== Escherichia coli cusB Cation efflux system protein CusB ==

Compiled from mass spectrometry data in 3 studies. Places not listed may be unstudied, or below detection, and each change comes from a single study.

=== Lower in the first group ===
editing-deficient IleRS vs wild-type IleRS, both with clpB deletion and valine added [Escherichia coli K-12 cells]: 2x (n=4)
editing-deficient IleRS vs wild-type IleRS, both with clpB deletion and norvaline added [Escherichia coli K-12 cells]: 3.3x (n=4)
norvaline added vs no addition, editing-deficient IleRS with clpB deletion [Escherichia coli K-12 cells]: 2.7x (n=4)
valine added vs no addition, editing-deficient IleRS [Escherichia coli K-12 cells]: 1.9x (n=4)
norvaline added vs no addition, editing-deficient IleRS [Escherichia coli K-12 cells]: 2.2x (n=4)
fur ryhB double deletion vs wild type, aerobic growth [uropathogenic Escherichia coli CFT073 cells grown in MOPS glucose minimal medium]: 5.3x (n=3)
aerobic vs anaerobic growth, wild type [uropathogenic Escherichia coli CFT073 cells grown in MOPS glucose minimal medium]: 19x (n=3)
aerobic vs anaerobic growth, wild type [Escherichia coli K-12 MG1655 cells grown in MOPS glucose minimal medium]: 46x (n=3)
argR deletion vs wild type, both in glucose plus L-arginine [Escherichia coli BW25113 cells grown in M9 minimal medium]: 3.6x (n=3)
glucose plus casamino acids vs glucose only, wild type [Escherichia coli BW25113 cells grown in M9 minimal medium]: quantified only in WT glucose (n=3)
glucose plus casamino acids vs glucose only, argR deletion [Escherichia coli BW25113 cells grown in M9 minimal medium]: quantified only in argR glucose (n=3)
glucose plus L-arginine vs glucose only, strain LY177 [Escherichia coli cells grown in M9 minimal medium]: 2.5x (n=3)
glucose plus casamino acids vs glucose only, strain LY177 [Escherichia coli cells grown in M9 minimal medium]: quantified only in LY177 glucose (n=3)